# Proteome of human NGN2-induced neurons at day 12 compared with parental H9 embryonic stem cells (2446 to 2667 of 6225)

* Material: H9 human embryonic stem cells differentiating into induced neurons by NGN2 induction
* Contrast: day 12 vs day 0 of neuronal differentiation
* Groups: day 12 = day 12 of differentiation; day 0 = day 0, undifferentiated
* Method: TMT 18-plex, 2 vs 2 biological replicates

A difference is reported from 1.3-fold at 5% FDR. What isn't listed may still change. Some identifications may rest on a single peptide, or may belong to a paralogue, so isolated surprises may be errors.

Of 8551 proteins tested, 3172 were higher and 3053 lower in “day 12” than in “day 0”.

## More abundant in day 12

| gene | accession | name | fold change | same direction in |
| --- | --- | --- | --- | --- |
| FUCA2 | Q9BTY2 | Plasma alpha-L-fucosidase | 2.6x | 2/2 |
| KCTD21 | Q4G0X4 | BTB/POZ domain-containing protein KCTD21 | 2.6x | 2/2 |
| PDE6D | O43924 | Retinal rod rhodopsin-sensitive cGMP 3',5'-cyclic phosphodiesterase subunit delta | 2.6x | 2/2 |
| FRY | Q5TBA9 | Protein furry homolog | 2.6x | 2/2 |
| ITGB1BP1 | O14713 | Integrin beta-1-binding protein 1 | 2.6x | 2/2 |
| PFN2 | P35080 | Profilin-2 | 2.6x | 2/2 |
| PPIP5K1 | Q6PFW1 | Inositol hexakisphosphate and diphosphoinositol-pentakisphosphate kinase 1 | 2.6x | 2/2 |
| PDCD4 | Q53EL6 | Programmed cell death protein 4 | 2.6x | 2/2 |
| ZNF76 | P36508 | Zinc finger protein 76 | 2.6x | 2/2 |
| NDST1 | P52848 | Bifunctional heparan sulfate N-deacetylase/N-sulfotransferase 1 | 2.6x | 2/2 |
| MAST3 | O60307 | Microtubule-associated serine/threonine-protein kinase 3 | 2.6x | 2/2 |
| SCRN1 | Q12765 | Secernin-1 | 2.6x | 2/2 |
| IDUA | P35475 | Alpha-L-iduronidase | 2.6x | 2/2 |
| C11orf24 | Q96F05 | Uncharacterized protein C11orf24 | 2.6x | 2/2 |
| CNNM4 | Q6P4Q7 | Metal transporter CNNM4 | 2.6x | 2/2 |
| STRADB | Q9C0K7 | STE20-related kinase adapter protein beta | 2.6x | 2/2 |
| RUSF1 | Q96GQ5 | RUS family member 1 | 2.6x | 2/2 |
| NMNAT1 | Q9HAN9 | Nicotinamide/nicotinic acid mononucleotide adenylyltransferase 1 | 2.6x | 2/2 |
| NCOA1 | Q15788 | Nuclear receptor coactivator 1 | 2.6x | 2/2 |
| R3HDM2 | Q9Y2K5 | R3H domain-containing protein 2 | 2.6x | 2/2 |
| ANP32B | Q92688 | Acidic leucine-rich nuclear phosphoprotein 32 family member B | 2.6x | 2/2 |
| BTN2A1 | Q7KYR7 | Butyrophilin subfamily 2 member A1 | 2.6x | 2/2 |
| FAM174A | Q8TBP5 | Membrane protein FAM174A | 2.6x | 2/2 |
| PARP4 | Q9UKK3 | Protein mono-ADP-ribosyltransferase PARP4 | 2.6x | 2/2 |
| MTHFD2L | Q9H903 | Bifunctional methylenetetrahydrofolate dehydrogenase/cyclohydrolase 2, mitochondrial | 2.6x | 2/2 |
| ATP5F1E | P56381 | ATP synthase F(1) complex subunit epsilon, mitochondrial | 2.6x | 2/2 |
| KIF5B | P33176 | Kinesin-1 heavy chain | 2.6x | 2/2 |
| YWHAE | P62258 | 14-3-3 protein epsilon | 2.6x | 2/2 |
| TRIM68 | Q6AZZ1 | E3 ubiquitin-protein ligase TRIM68 | 2.6x | 2/2 |
| FCSK | Q8N0W3 | L-fucose kinase | 2.6x | 2/2 |
| DAP | P51397 | Death-associated protein 1 | 2.6x | 2/2 |
| DGKD | Q16760 | Diacylglycerol kinase delta | 2.6x | 2/2 |
| MEX3C | Q5U5Q3 | RNA-binding E3 ubiquitin-protein ligase MEX3C | 2.6x | 2/2 |
| DYNLT1 | P63172 | Dynein light chain Tctex-type 1 | 2.6x | 2/2 |
| NIPSNAP2 | O75323 | Protein NipSnap homolog 2 | 2.6x | 2/2 |
| MYCBP2 | O75592 | E3 ubiquitin-protein ligase MYCBP2 | 2.6x | 2/2 |
| TUBB4B | P68371 | Tubulin beta-4B chain | 2.6x | 2/2 |
| SNRNP27 | Q8WVK2 | U4/U6.U5 small nuclear ribonucleoprotein 27 kDa protein | 2.6x | 2/2 |
| TRAK2 | O60296 | Trafficking kinesin-binding protein 2 | 2.5x | 2/2 |
| HDHD2 | Q9H0R4 | Haloacid dehalogenase-like hydrolase domain-containing protein 2 | 2.5x | 2/2 |
| LRRC20 | Q8TCA0 | Leucine-rich repeat-containing protein 20 | 2.5x | 2/2 |
| RFK | Q969G6 | Riboflavin kinase | 2.5x | 2/2 |
| CAPN2 | P17655 | Calpain-2 catalytic subunit | 2.5x | 2/2 |
| USP47 | Q96K76 | Ubiquitin carboxyl-terminal hydrolase 47 | 2.5x | 2/2 |
| MAP2K5 | Q13163 | Dual specificity mitogen-activated protein kinase kinase 5 | 2.5x | 2/2 |
| ALG10B | Q5I7T1 | Dol-P-Glc:Glc(2)Man(9)GlcNAc(2)-PP-Dol alpha-1,2-glucosyltransferase | 2.5x | 2/2 |
| SCML2 | Q9UQR0 | Sex comb on midleg-like protein 2 | 2.5x | 2/2 |
| OGA | O60502 | Protein O-GlcNAcase | 2.5x | 2/2 |
| ATP1A4 | Q13733 | Sodium/potassium-transporting ATPase subunit alpha-4 | 2.5x | 2/2 |
| SH3GLB2 | Q9NR46 | Endophilin-B2 | 2.5x | 2/2 |
| TUBA1A | Q71U36 | Tubulin alpha-1A chain | 2.5x | 2/2 |
| MED22 | Q15528 | Mediator of RNA polymerase II transcription subunit 22 | 2.5x | 2/2 |
| DNM2 | P50570 | Dynamin-2 | 2.5x | 2/2 |
| MAPDA | Q6DHV7 | N6-Methyl-AMP deaminase | 2.5x | 2/2 |
| DCAF5 | Q96JK2 | DDB1- and CUL4-associated factor 5 | 2.5x | 2/2 |
| ZNF641 | Q96N77 | Zinc finger protein 641 | 2.5x | 2/2 |
| PHAF1 | Q9BSU1 | Phagosome assembly factor 1 | 2.5x | 2/2 |
| DDAH1 | O94760 | N(G),N(G)-dimethylarginine dimethylaminohydrolase 1 | 2.5x | 2/2 |
| RUFY2 | Q8WXA3 | RUN and FYVE domain-containing protein 2 | 2.5x | 2/2 |
| HGS | O14964 | Hepatocyte growth factor-regulated tyrosine kinase substrate | 2.5x | 2/2 |
| CEP68 | Q76N32 | Centrosomal protein of 68 kDa | 2.5x | 2/2 |
| RB1 | P06400 | Retinoblastoma-associated protein | 2.5x | 2/2 |
| GNA11 | P29992 | Guanine nucleotide-binding protein subunit alpha-11 | 2.5x | 2/2 |
| SEPTIN6 | Q14141 | Septin-6 | 2.5x | 2/2 |
| NF2 | P35240 | Merlin | 2.5x | 2/2 |
| COL7A1 | Q02388 | Collagen alpha-1(VII) chain | 2.5x | 2/2 |
| DYNC1LI1 | Q9Y6G9 | Cytoplasmic dynein 1 light intermediate chain 1 | 2.5x | 2/2 |
| NKIRAS1 | Q9NYS0 | NF-kappa-B inhibitor-interacting Ras-like protein 1 | 2.5x | 2/2 |
| ZSCAN20 | P17040 | Zinc finger and SCAN domain-containing protein 20 | 2.5x | 2/2 |
| DCTN2 | Q13561 | Dynactin subunit 2 | 2.5x | 2/2 |
| SNX29 | Q8TEQ0 | Sorting nexin-29 | 2.5x | 2/2 |
| CPNE9 | Q8IYJ1 | Copine-9 | 2.5x | 2/2 |
| SOAT1 | P35610 | Sterol O-acyltransferase 1 | 2.5x | 2/2 |
| FN3KRP | Q9HA64 | Ketosamine-3-kinase | 2.5x | 2/2 |
| ZNF148 | Q9UQR1 | Zinc finger protein 148 | 2.5x | 2/2 |
| ASRGL1 | Q7L266 | Isoaspartyl peptidase/L-asparaginase | 2.5x | 2/2 |
| MTCL2 | O94964 | Microtubule cross-linking factor 2 | 2.5x | 2/2 |
| WIPI1 | Q5MNZ9 | WD repeat domain phosphoinositide-interacting protein 1 | 2.5x | 2/2 |
| SLK | Q9H2G2 | STE20-like serine/threonine-protein kinase | 2.5x | 2/2 |
| HEMK2 | Q9Y5N5 | Methyltransferase HEMK2 | 2.5x | 2/2 |
| THEM4 | Q5T1C6 | Acyl-coenzyme A thioesterase THEM4 | 2.5x | 2/2 |
| GBE1 | Q04446 | 1,4-alpha-glucan-branching enzyme | 2.5x | 2/2 |
| NAV2 | Q8IVL1 | Neuron navigator 2 | 2.5x | 2/2 |
| NID1 | P14543 | Nidogen-1 | 2.5x | 2/2 |
| DRAP1 | Q14919 | Dr1-associated corepressor | 2.5x | 2/2 |
| ALDH6A1 | Q02252 | Methylmalonate-semialdehyde/malonate-semialdehyde dehydrogenase [acylating], mitochondrial | 2.5x | 2/2 |
| EML1 | O00423 | Echinoderm microtubule-associated protein-like 1 | 2.5x | 2/2 |
| SAMD8 | Q96LT4 | Sphingomyelin synthase-related protein 1 | 2.5x | 2/2 |
| SPRY1 | O43609 | Protein sprouty homolog 1 | 2.5x | 2/2 |
| SNX19 | Q92543 | Sorting nexin-19 | 2.5x | 2/2 |
| B3GLCT | Q6Y288 | Beta-1,3-glucosyltransferase | 2.5x | 2/2 |
| LRRFIP2 | Q9Y608 | Leucine-rich repeat flightless-interacting protein 2 | 2.5x | 2/2 |
| SESN2 | P58004 | Sestrin-2 | 2.5x | 2/2 |
| CHMP2A | O43633 | Charged multivesicular body protein 2a | 2.5x | 2/2 |
| PIP4K2B | P78356 | Phosphatidylinositol 5-phosphate 4-kinase type-2 beta | 2.5x | 2/2 |
| GSK3A | P49840 | Glycogen synthase kinase-3 alpha | 2.5x | 2/2 |
| GREB1 | Q4ZG55 | Protein GREB1 | 2.5x | 2/2 |
| RHOC | P08134 | Rho-related GTP-binding protein RhoC | 2.5x | 2/2 |
| RAB2B | Q8WUD1 | Ras-related protein Rab-2B | 2.5x | 2/2 |
| NDFIP1 | Q9BT67 | NEDD4 family-interacting protein 1 | 2.5x | 2/2 |
| ANKRD50 | Q9ULJ7 | Ankyrin repeat domain-containing protein 50 | 2.5x | 2/2 |
| PIK3R1 | P27986 | Phosphatidylinositol 3-kinase regulatory subunit alpha | 2.5x | 2/2 |
| MTMR7 | Q9Y216 | Phosphatidylinositol-3-phosphate phosphatase MTMR7 | 2.5x | 2/2 |
| GNAS | Q5JWF2 | Guanine nucleotide-binding protein G(s) subunit alpha isoforms XLas | 2.5x | 2/2 |
| ATP2B1 | P20020 | Plasma membrane calcium-transporting ATPase 1 | 2.5x | 2/2 |
| HSDL1 | Q3SXM5 | Inactive hydroxysteroid dehydrogenase-like protein 1 | 2.5x | 2/2 |
| BCAT1 | P54687 | Branched-chain-amino-acid aminotransferase, cytosolic | 2.5x | 2/2 |
| DLGAP3 | O95886 | Disks large-associated protein 3 | 2.5x | 2/2 |
| LIN7A | O14910 | Protein lin-7 homolog A | 2.5x | 2/2 |
| DOCK7 | Q96N67 | Dedicator of cytokinesis protein 7 | 2.5x | 2/2 |
| ACO2 | Q99798 | Aconitate hydratase, mitochondrial | 2.5x | 2/2 |

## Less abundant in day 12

| gene | protein id | protein | fold change | same direction in |
| --- | --- | --- | --- | --- |
| UBE2I | P63279 | SUMO-conjugating enzyme UBC9 | 2.4x | 2/2 |
| CAMSAP3 | Q9P1Y5 | Calmodulin-regulated spectrin-associated protein 3 | 2.4x | 2/2 |
| UBR5 | O95071 | E3 ubiquitin-protein ligase UBR5 | 2.4x | 2/2 |
| BMS1 | Q14692 | Ribosome biogenesis protein BMS1 homolog | 2.4x | 2/2 |
| LEMD3 | Q9Y2U8 | Inner nuclear membrane protein Man1 | 2.4x | 2/2 |
| PCGF6 | Q9BYE7 | Polycomb group RING finger protein 6 | 2.4x | 2/2 |
| POLR1C | O15160 | DNA-directed RNA polymerases I and III subunit RPAC1 | 2.4x | 2/2 |
| RPL7A | P62424 | Large ribosomal subunit protein eL8 | 2.4x | 2/2 |
| YBX3 | P16989 | Y-box-binding protein 3 | 2.4x | 2/2 |
| SOCS6 | O14544 | Suppressor of cytokine signaling 6 | 2.4x | 2/2 |
| SORBS3 | O60504 | Vinexin | 2.4x | 2/2 |
| KAT7 | O95251 | Histone acetyltransferase KAT7 | 2.4x | 2/2 |
| BARD1 | Q99728 | BRCA1-associated RING domain protein 1 | 2.4x | 2/2 |
| ADAT2 | Q7Z6V5 | tRNA-specific adenosine deaminase 2 | 2.4x | 2/2 |
| ATP5PF | P18859 | ATP synthase peripheral stalk subunit F6, mitochondrial | 2.4x | 2/2 |
| PLEKHB2 | Q96CS7 | Pleckstrin homology domain-containing family B member 2 | 2.4x | 2/2 |
| RBMS2 | Q15434 | RNA-binding motif, single-stranded-interacting protein 2 | 2.4x | 2/2 |
| NUP188 | Q5SRE5 | Nucleoporin NUP188 | 2.4x | 2/2 |
| DDX51 | Q8N8A6 | ATP-dependent RNA helicase DDX51 | 2.4x | 2/2 |
| RPL34 | P49207 | Large ribosomal subunit protein eL34 | 2.4x | 2/2 |
| KIAA0586 | Q9BVV6 | Protein TALPID3 | 2.4x | 2/2 |
| RPS19 | P39019 | Small ribosomal subunit protein eS19 | 2.4x | 2/2 |
| STK35 | Q8TDR2 | Serine/threonine-protein kinase 35 | 2.4x | 2/2 |
| MALSU1 | Q96EH3 | Mitochondrial assembly of ribosomal large subunit protein 1 | 2.4x | 2/2 |
| RPS5 | P46782 | Small ribosomal subunit protein uS7 | 2.4x | 2/2 |
| LGR4 | Q9BXB1 | Leucine-rich repeat-containing G-protein coupled receptor 4 | 2.4x | 2/2 |
| TRIM56 | Q9BRZ2 | E3 ubiquitin-protein ligase TRIM56 | 2.4x | 2/2 |
| NUP85 | Q9BW27 | Nuclear pore complex protein Nup85 | 2.4x | 2/2 |
| RNF220 | Q5VTB9 | E3 ubiquitin-protein ligase RNF220 | 2.4x | 2/2 |
| TOMM34 | Q15785 | Mitochondrial import receptor subunit TOM34 | 2.4x | 2/2 |
| TARS1 | P26639 | Threonine--tRNA ligase 1, cytoplasmic | 2.4x | 2/2 |
| SHQ1 | Q6PI26 | Protein SHQ1 homolog | 2.4x | 2/2 |
| ENO1 | P06733 | Alpha-enolase | 2.4x | 2/2 |
| FASTKD2 | Q9NYY8 | FAST kinase domain-containing protein 2, mitochondrial | 2.4x | 2/2 |
| ATP6V0A2 | Q9Y487 | V-type proton ATPase 116 kDa subunit a 2 | 2.4x | 2/2 |
| TWNK | Q96RR1 | Twinkle mtDNA helicase | 2.4x | 2/2 |
| METTL17 | Q9H7H0 | Ribosome assembly protein METTL17, mitochondrial | 2.4x | 2/2 |
| CCNL2 | Q96S94 | Cyclin-L2 | 2.4x | 2/2 |
| URB1 | O60287 | Nucleolar pre-ribosomal-associated protein 1 | 2.4x | 2/2 |
| AMD1 | P17707 | S-adenosylmethionine decarboxylase proenzyme | 2.4x | 2/2 |
| CKMT2 | P17540 | Creatine kinase S-type, mitochondrial | 2.4x | 2/2 |
| PGAM5 | Q96HS1 | Serine/threonine-protein phosphatase PGAM5, mitochondrial | 2.4x | 2/2 |
| NUP98 | P52948 | Nuclear pore complex protein Nup98-Nup96 | 2.4x | 2/2 |
| RPL13A | P40429 | Large ribosomal subunit protein uL13 | 2.4x | 2/2 |
| PDIK1L | Q8N165 | Serine/threonine-protein kinase PDIK1L | 2.4x | 2/2 |
| RPS11 | P62280 | Small ribosomal subunit protein uS17 | 2.4x | 2/2 |
| TENT2 | Q6PIY7 | Poly(A) RNA polymerase GLD2 | 2.4x | 2/2 |
| SULT1C2 | O00338 | Sulfotransferase 1C2 | 2.3x | 2/2 |
| MCM7 | P33993 | DNA replication licensing factor MCM7 | 2.3x | 2/2 |
| PHF3 | Q92576 | PHD finger protein 3 | 2.3x | 2/2 |
| ADNP2 | Q6IQ32 | Activity-dependent neuroprotector homeobox protein 2 | 2.3x | 2/2 |
| EIF3M | Q7L2H7 | Eukaryotic translation initiation factor 3 subunit M | 2.3x | 2/2 |
| PFN1 | P07737 | Profilin-1 | 2.3x | 2/2 |
| TUBD1 | Q9UJT1 | Tubulin delta chain | 2.3x | 2/2 |
| ATL3 | Q6DD88 | Atlastin-3 | 2.3x | 2/2 |
| DDX3X | O00571 | ATP-dependent RNA helicase DDX3X | 2.3x | 2/2 |
| MCM3 | P25205 | DNA replication licensing factor MCM3 | 2.3x | 2/2 |
| POLD3 | Q15054 | DNA polymerase delta subunit 3 | 2.3x | 2/2 |
| NOP53 | Q9NZM5 | Ribosome biogenesis protein NOP53 | 2.3x | 2/2 |
| RAB27A | P51159 | Ras-related protein Rab-27A | 2.3x | 2/2 |
| EIF2S1 | P05198 | Eukaryotic translation initiation factor 2 subunit 1 | 2.3x | 2/2 |
| TFDP1 | Q14186 | Transcription factor Dp-1 | 2.3x | 2/2 |
| GMPR2 | Q9P2T1 | GMP reductase 2 | 2.3x | 2/2 |
| PITPNM1 | O00562 | Membrane-associated phosphatidylinositol transfer protein 1 | 2.3x | 2/2 |
| AKIRIN2 | Q53H80 | Akirin-2 | 2.3x | 2/2 |
| RIOK2 | Q9BVS4 | Serine/threonine-protein kinase RIO2 | 2.3x | 2/2 |
| CC2D1A | Q6P1N0 | Coiled-coil and C2 domain-containing protein 1A | 2.3x | 2/2 |
| CDKAL1 | Q5VV42 | Threonylcarbamoyladenosine tRNA methylthiotransferase | 2.3x | 2/2 |
| PYCR2 | Q96C36 | Pyrroline-5-carboxylate reductase 2 | 2.3x | 2/2 |
| MRPS9 | P82933 | Small ribosomal subunit protein uS9m | 2.3x | 2/2 |
| CHPF | Q8IZ52 | Chondroitin sulfate synthase 2 | 2.3x | 2/2 |
| CALB1 | P05937 | Calbindin | 2.3x | 2/2 |
| PRIM1 | P49642 | DNA primase small subunit | 2.3x | 2/2 |
| PCNA | P12004 | Proliferating cell nuclear antigen | 2.3x | 2/2 |
| QPCTL | Q9NXS2 | Glutaminyl-peptide cyclotransferase-like protein | 2.3x | 2/2 |
| RPS9 | P46781 | Small ribosomal subunit protein uS4 | 2.3x | 2/2 |
| RPS7 | P62081 | Small ribosomal subunit protein eS7 | 2.3x | 2/2 |
| UST | Q9Y2C2 | Uronyl 2-sulfotransferase | 2.3x | 2/2 |
| DPH2 | Q9BQC3 | 2-(3-amino-3-carboxypropyl)histidine synthase subunit 2 | 2.3x | 2/2 |
| DONSON | Q9NYP3 | Protein downstream neighbor of Son | 2.3x | 2/2 |
| AP3B1 | O00203 | AP-3 complex subunit beta-1 | 2.3x | 2/2 |
| DIMT1 | Q9UNQ2 | Dimethyladenosine transferase | 2.3x | 2/2 |
| KIF27 | Q86VH2 | Kinesin-like protein KIF27 | 2.3x | 2/2 |
| SPTY2D1 | Q68D10 | Protein SPT2 homolog | 2.3x | 2/2 |
| ABCF2 | Q9UG63 | ATP-binding cassette sub-family F member 2 | 2.3x | 2/2 |
| NOC3L | Q8WTT2 | Nucleolar complex protein 3 homolog | 2.3x | 2/2 |
| FANCI | Q9NVI1 | Fanconi anemia group I protein | 2.3x | 2/2 |
| TFRC | P02786 | Transferrin receptor protein 1 | 2.3x | 2/2 |
| NAP1L3 | Q99457 | Nucleosome assembly protein 1-like 3 | 2.3x | 2/2 |
| DEGS1 | O15121 | Sphingolipid delta(4)-desaturase DES1 | 2.3x | 2/2 |
| RACGAP1 | Q9H0H5 | Rac GTPase-activating protein 1 | 2.3x | 2/2 |
| PCID2 | Q5JVF3 | PCI domain-containing protein 2 | 2.3x | 2/2 |
| JAG1 | P78504 | Protein jagged-1 | 2.3x | 2/2 |
| BEND3 | Q5T5X7 | BEN domain-containing protein 3 | 2.3x | 2/2 |
| DALRD3 | Q5D0E6 | DALR anticodon-binding domain-containing protein 3 | 2.3x | 2/2 |
| MSH2 | P43246 | DNA mismatch repair protein Msh2 | 2.3x | 2/2 |
| RPS14 | P62263 | Small ribosomal subunit protein uS11 | 2.3x | 2/2 |
| ALMS1 | Q8TCU4 | Centrosome-associated protein ALMS1 | 2.3x | 2/2 |
| ZNF451 | Q9Y4E5 | E3 SUMO-protein ligase ZNF451 | 2.3x | 2/2 |
| RPS4X | P62701 | Small ribosomal subunit protein eS4, X isoform | 2.3x | 2/2 |
| PTGES2 | Q9H7Z7 | Prostaglandin E synthase 2 | 2.3x | 2/2 |
| CDK7 | P50613 | Cyclin-dependent kinase 7 | 2.3x | 2/2 |
| RPL4 | P36578 | Large ribosomal subunit protein uL4 | 2.3x | 2/2 |
| NCAPD2 | Q15021 | Condensin complex subunit 1 | 2.3x | 2/2 |
| P3H1 | Q32P28 | Prolyl 3-hydroxylase 1 | 2.3x | 2/2 |
| STK25 | O00506 | Serine/threonine-protein kinase 25 | 2.3x | 2/2 |
| SPICE1 | Q8N0Z3 | Spindle and centriole-associated protein 1 | 2.3x | 2/2 |
| RPL11 | P62913 | Large ribosomal subunit protein uL5 | 2.3x | 2/2 |
| ATF7IP2 | Q5U623 | Activating transcription factor 7-interacting protein 2 | 2.3x | 2/2 |
| HAUS1 | Q96CS2 | HAUS augmin-like complex subunit 1 | 2.3x | 2/2 |
| RPL36A | P83881 | Large ribosomal subunit protein eL42 | 2.3x | 2/2 |